# DG 18:1_18:1

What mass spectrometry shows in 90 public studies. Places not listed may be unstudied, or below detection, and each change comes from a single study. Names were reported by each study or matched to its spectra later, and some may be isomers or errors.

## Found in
blood plasma (Homo sapiens); 10 studies
liver (Mus musculus); 9 studies
blood plasma (Mus musculus); 7 studies
blood serum (Homo sapiens); 5 studies
brain (Mus musculus); 3 studies
HEK293 cells (Homo sapiens); 2 studies
feces (Homo sapiens); 2 studies
MIA PaCa-2 cells (Homo sapiens); 2 studies
iPSC-derived microglia (Homo sapiens); 2 studies
heart (Mus musculus); 2 studies
feces (Mus musculus); 2 studies
blood serum (Mus musculus); 2 studies
basal ganglia (Mus musculus); 2 studies
cerebellum (Mus musculus); 2 studies
cerebral cortex (Mus musculus); 2 studies
hippocampus (Mus musculus); 2 studies
hypothalamus (Mus musculus); 2 studies
medulla (Mus musculus); 2 studies
midbrain (Mus musculus); 2 studies
olfactory bulb (Mus musculus); 2 studies
pons (Mus musculus); 2 studies
thalamus (Mus musculus); 2 studies
liver tumor (Mus musculus); 2 studies
lung (Mus musculus); 2 studies
right ventricle (Ovis aries); 2 studies
blood plasma (Rattus norvegicus); 2 studies
liver (Rattus norvegicus); 2 studies
blood serum (Bos taurus); 1 study
Abram cells (Canis lupus familiaris); 1 study
Angus cells (Canis lupus familiaris); 1 study
Bliley cells (Canis lupus familiaris); 1 study
C2 cells (Canis lupus familiaris); 1 study
CML10C2 cells (Canis lupus familiaris); 1 study
CML6M cells (Canis lupus familiaris); 1 study
CMT12 cells (Canis lupus familiaris); 1 study
CMT27 cells (Canis lupus familiaris); 1 study
CTAC cells (Canis lupus familiaris); 1 study
Cindy-HSA cells (Canis lupus familiaris); 1 study
D17 cells (Canis lupus familiaris); 1 study
DH82 cells (Canis lupus familiaris); 1 study
Den-HSA cells (Canis lupus familiaris); 1 study
Gracie cells (Canis lupus familiaris); 1 study
HMPOS cells (Canis lupus familiaris); 1 study
Jones cells (Canis lupus familiaris); 1 study
Kinsey cells (Canis lupus familiaris); 1 study
McKinley cells (Canis lupus familiaris); 1 study
Moresco cells (Canis lupus familiaris); 1 study
Nike cells (Canis lupus familiaris); 1 study
OS24 cells (Canis lupus familiaris); 1 study
OSA8 cells (Canis lupus familiaris); 1 study
PARKS cells (Canis lupus familiaris); 1 study
SB cells (Canis lupus familiaris); 1 study
STSA-1 cells (Canis lupus familiaris); 1 study
Tyler1 cells (Canis lupus familiaris); 1 study
Tyler2 cells (Canis lupus familiaris); 1 study
Yamane cells (Canis lupus familiaris); 1 study
skeletal muscle (Danio rerio); 1 study
head (Drosophila melanogaster); 1 study
whole body (Haemonchus contortus); 1 study
dried blood spots (Homo sapiens); 1 study
tongue (Homo sapiens); 1 study
dedifferentiated liposarcoma cells (Homo sapiens); 1 study
breast milk (Homo sapiens); 1 study
subcutaneous adipose tissue (Homo sapiens); 1 study
visceral adipose tissue (Homo sapiens); 1 study
melanoma xenograft tumor (Homo sapiens with Mus musculus); 1 study
22Rv1 cells (Homo sapiens); 1 study
bone (Homo sapiens); 1 study
adipose stem cells (Homo sapiens); 1 study
superior frontal grey matter (Homo sapiens); 1 study
superior frontal white matter (Homo sapiens); 1 study
superior parietal grey matter (Homo sapiens); 1 study
superior parietal white matter (Homo sapiens); 1 study
A375 cells (Homo sapiens); 1 study
hippocampus (Homo sapiens); 1 study
umbilical cord blood plasma (Homo sapiens); 1 study
HCT116 spheroids (Homo sapiens); 1 study
HT-29 spheroids (Homo sapiens); 1 study
U2OS cells (Homo sapiens); 1 study
MCF-7 cells (Homo sapiens); 1 study
T-47D cells (Homo sapiens); 1 study
A549 cells (Homo sapiens); 1 study
PANC-1 cells (Homo sapiens); 1 study
Hep3B cells (Homo sapiens); 1 study
dorsolateral prefrontal cortex (Homo sapiens); 1 study
HT-1080 cells (Homo sapiens); 1 study
microglia (Homo sapiens); 1 study
white adipose tissue (Homo sapiens); 1 study
C2C12 cells (Mus musculus); 1 study
adrenal gland (Mus musculus); 1 study
brown adipose tissue (Mus musculus); 1 study
ear skin (Mus musculus); 1 study
eye (Mus musculus); 1 study
kidney (Mus musculus); 1 study
skeletal muscle (Mus musculus); 1 study
small intestine (Mus musculus); 1 study
testis (Mus musculus); 1 study
white adipose tissue (Mus musculus); 1 study
gastroesophageal junction (Mus musculus); 1 study
bone marrow-derived macrophages (Mus musculus); 1 study
entorhinal cortex (Mus musculus); 1 study
primary visual cortex (Mus musculus); 1 study
lung (Mus musculus with Mycobacterium tuberculosis); 1 study
adipose tissue (Mus musculus); 1 study
inguinal adipose tissue (Mus musculus); 1 study
perigonadal adipose tissue (Mus musculus); 1 study
heart ventricle (Mus musculus); 1 study
mPDAC1 cells (Mus musculus); 1 study
pancreatic cancer cells (Mus musculus); 1 study
microglia (Mus musculus); 1 study
perigonadal white adipose tissue (Mus musculus); 1 study
cortex (Mus musculus); 1 study
white adipose tissue (Myotis lucifugus); 1 study
blood serum (Rattus norvegicus); 1 study
hippocampus (Rattus norvegicus); 1 study
gastrocnemius muscle (Rattus norvegicus); 1 study
heart (Rattus norvegicus); 1 study
kidney (Rattus norvegicus); 1 study
lung (Rattus norvegicus); 1 study
brown adipose tissue (Rattus norvegicus); 1 study
white adipose tissue (Rattus norvegicus); 1 study

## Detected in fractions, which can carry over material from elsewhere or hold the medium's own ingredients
skeletal muscle, mitochondria (Homo sapiens); 1 study
SH-SY5Y cells, endolysosomes (Homo sapiens); 1 study
heart, mitochondria (Mus musculus); 1 study
skeletal muscle, mitochondria (Mus musculus); 1 study
kidney cortex, mitochondria (Rattus norvegicus); 1 study

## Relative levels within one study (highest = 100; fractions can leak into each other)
Mus musculus: medulla 100, pons 89, cerebellum 75, thalamus 73, down to olfactory bulb 17

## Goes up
fructose diet vs normal diet — blood plasma of rats — 2.6-fold (n=5)
db/db diabetic vs db/m control, both at daytime (ZT5) — EDTA blood plasma of 10-month-old male db/db mice vs EDTA blood plasma of 10-month-old male db/m mice — 8.7-fold (n=4)
streptozotocin-induced diabetes (16 weeks) vs non-diabetic vehicle — blood plasma of adult male FVB/NJ mice — 3-fold (n=6)
diabetic kidney disease vs healthy control — blood plasma of adult human donors — 1.6-fold (n=15)
diabetes vs non-diabetic controls — serum from older men — 3.2-fold (n=5)
TLR2 ligand (48 h) vs untreated — bone marrow-derived macrophages from male C57BL/6J mice — 3.1-fold (n=4)
TLR3 ligand (48 h) vs untreated — bone marrow-derived macrophages from male C57BL/6J mice — 2.1-fold (n=4)
TLR4 ligand (48 h) vs untreated — bone marrow-derived macrophages from male C57BL/6J mice — 4.5-fold (n=4)
TLR7 ligand (48 h) vs untreated — bone marrow-derived macrophages from male C57BL/6J mice — 6.7-fold (n=4); this study has 2 more such comparisons
TLR2 ligand (48 h) vs untreated — bone marrow-derived macrophages differentiated in culture from C57BL/6J mice — 2-fold (n=4)
TLR7 ligand (48 h) vs untreated — bone marrow-derived macrophages differentiated in culture from C57BL/6J mice — 3.1-fold (n=4)
TLR9 ligand (48 h) vs untreated — bone marrow-derived macrophages differentiated in culture from C57BL/6J mice — 3.3-fold (n=4)
TLR2 ligand (48 h) vs untreated, wild type — bone marrow-derived macrophages from C57BL/6J mice — 1.8-fold (n=4)
TLR2 ligand (48 h) vs untreated, TRIF knockout — bone marrow-derived macrophages from C57BL/6J mice — 1.7-fold (n=4)
TLR3 ligand (48 h) vs untreated, TRIF knockout — bone marrow-derived macrophages from C57BL/6J mice — 1.7-fold (n=4)
TLR4 ligand (48 h) vs untreated, TRIF knockout — bone marrow-derived macrophages from C57BL/6J mice — 1.9-fold (n=3)
TLR2 ligand (48 h) vs untreated — bone marrow-derived macrophages from C57BL/6J mice — 2.5-fold (n=4)
TLR4 ligand (48 h) vs untreated — bone marrow-derived macrophages from C57BL/6J mice — 1.8-fold (n=4)
TLR7 ligand (48 h) vs untreated — bone marrow-derived macrophages from C57BL/6J mice — 2.9-fold (n=4)
TLR9 ligand (48 h) vs untreated — bone marrow-derived macrophages from C57BL/6J mice — 2.8-fold (n=4)
interferon-gamma vs untreated, in IFNAR knockout cells — bone marrow-derived macrophages from C57BL/6J mice, IFNAR knockout — 1.5-fold (n=4)
TLR4 ligand vs untreated, in IFNAR knockout cells — bone marrow-derived macrophages from C57BL/6J mice, IFNAR knockout — 2.2-fold (n=4)
3 months after delivery vs at delivery — breast milk of lactating women — 1.6-fold (n=44)
diabetes vs non-diabetic controls — dried blood spots from older men — 2-fold (n=5)
atopic dermatitis with food allergy vs healthy — feces of six-month-old infants — 2-fold (n=46)
atopic dermatitis with food allergy vs atopic dermatitis without food allergy — feces of six-month-old infants — 4.6-fold (n=30)
cerulenin (IC50, 48 h) vs control — human HCT 116 colorectal cancer spheroids — 1.7-fold (n=5)
infarct region 3 h after ischemia/reperfusion vs sham control — left ventricle heart tissue of mice — 5.3-fold (n=6)
border region 3 h after ischemia/reperfusion vs sham control — left ventricle heart tissue of mice — 4.8-fold (n=6)
Fads2 knockout vs wild type — liver of 8-10 week old male C57BL/6J mice — 2-fold (n=3)
trans-fat diet vs control diet, 8 weeks — liver of male C57BL/6 mice at 8 weeks of diet — 3.2-fold (n=6)
trans-fat diet vs control diet, 24 weeks — liver of male C57BL/6 mice at 24 weeks of diet — 6.8-fold (n=6)
PFOA vs vehicle — liver of female humanized PPARa mice — 1.8-fold (n=6)
PFOA vs vehicle — liver of male humanized PPARa mice — 2.5-fold (n=5)
chronic 10% CCl4 vs olive oil control — liver of adult male mice — 2.8-fold (n=6)
hepatocyte-specific Fitm2 knockout vs floxed control — liver of chow-fed mice — 3-fold (n=5)
tung oil-BSA vs fatty acid-free BSA, cells in TIFM — mouse mPDAC1 pancreatic cancer cells cultured in TIFM (tumor interstitial fluid medium) — 1.6-fold (n=3)
lipid-depleted vs lipid-replete serum, in RPMI — KrasG12D; Trp53-null mouse pancreatic ductal adenocarcinoma cells (mPDAC1) cultured in RPMI-1640 — 2.8-fold (n=3)
adipocyte-specific HSL knockout vs control — perigonadal white adipose tissue of adult mice — 15-fold (n=4)
newborn (day of birth) vs near-term fetus (gestational day 142) — right ventricle heart tissue of near-term fetal and newborn sheep — 2.9-fold (n=7)
3 days after induction of differentiation vs preadipocytes — primary human subcutaneous white preadipocytes expanded in culture and differentiated into adipocytes — 1.9-fold (n=3)

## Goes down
NRF2 Neh4,5 mutant vs luciferase construct, both with doxycycline — human A549 lung cancer cells with doxycycline-inducible NRF2 shRNA and rescue construct — 1.7-fold (n=4)
swim training (4 weeks) vs non-swimming — blood plasma of adult male FVB/N mice — 2.6-fold (n=6)
LCT-MCT ketogenic diet vs control diet — plasma of mice bearing A375 human melanoma xenografts — 1.5-fold (n=10)
long-chain triglyceride ketogenic diet vs control diet — plasma of mice bearing WM3000 human melanoma xenografts — 1.5-fold (n=12)
LCT-MCT ketogenic diet vs control diet — plasma of mice bearing WM3000 human melanoma xenografts — 1.5-fold (n=12)
TLR3 ligand (24 h) vs untreated — bone marrow-derived macrophages differentiated in culture from C57BL/6J mice — 2-fold (n=4)
infarct region 3 days after ischemia/reperfusion vs sham control — left ventricle heart tissue of mice — 1.8-fold (n=6)
alkylglycerol diet vs standard chow, in dilated cardiomyopathy — ventricles of 26-week-old female mice — 1.9-fold (n=7)
alkylglycerol diet vs standard chow, in non-transgenic mice — ventricles of 26-week-old female mice — 2.3-fold (n=11)
alkylglycerol diet vs standard chow, in dilated cardiomyopathy — ventricles of 26-week-old male mice — 1.7-fold (n=8)
alkylglycerol diet vs standard chow, in non-transgenic mice — ventricles of 26-week-old male mice — 2.3-fold (n=7)
giredestrant (7 days) vs DMSO — human MCF-7 breast cancer cells — 1.6-fold (n=4)
giredestrant (14 days) vs DMSO — human MCF-7 breast cancer cells — 2.4-fold (n=4)
giredestrant (1 nM, 7 days) vs DMSO — human MCF-7 breast cancer cells — 2-fold (n=4)
giredestrant plus palbociclib (7 days) vs DMSO — human MCF-7 breast cancer cells — 2-fold (n=4)
giredestrant plus palbociclib (7 days) vs DMSO — human T-47D breast cancer cells — 2.9-fold (n=4)
dimerizer (24 h) vs untreated — human U2OS osteosarcoma cells expressing Dmr-PERK — 1.6-fold (n=3)

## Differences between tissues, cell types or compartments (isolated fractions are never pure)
cerebellum vs cerebral cortex — brain regions of 92-week-old wild-type C57BL/6N mice — 3-fold higher (n=16)